Title: BT_0489, Putative gluconate aldolase in Bacteroides thetaiotaomicron

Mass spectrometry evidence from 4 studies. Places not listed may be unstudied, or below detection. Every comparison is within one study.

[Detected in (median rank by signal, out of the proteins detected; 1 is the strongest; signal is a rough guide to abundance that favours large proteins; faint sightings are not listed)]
• cultured cells  #560 of 1900 (4 studies, 390 to 940)
• cultured cells (Bacteroides thetaiotaomicron with Agathobacter rectalis)  #760 of 2000 (1 study)

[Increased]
• Bacteroides thetaiotaomicron VPI-5482 cultures in minimal medium; egg-white protein vs glucose as sole carbon source: 1.9× (n=3)
• Bacteroides thetaiotaomicron VPI-5482 cultures in minimal medium; mucin vs glucose as sole carbon source: 6.7× (n=3)
• Bacteroides thetaiotaomicron VPI-5482 cultures in minimal medium; soy protein vs glucose as sole carbon source: 3.6× (n=3)

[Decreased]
• whole cells of Bacteroides thetaiotaomicron VPI-5482; rokA (glucokinase) deletion vs wild type: 1.7× (n=5)
• whole cells of Bacteroides thetaiotaomicron VPI-5482; rokA deletion in ppGpp0 background vs ppGpp0 alone: 2× (n=6)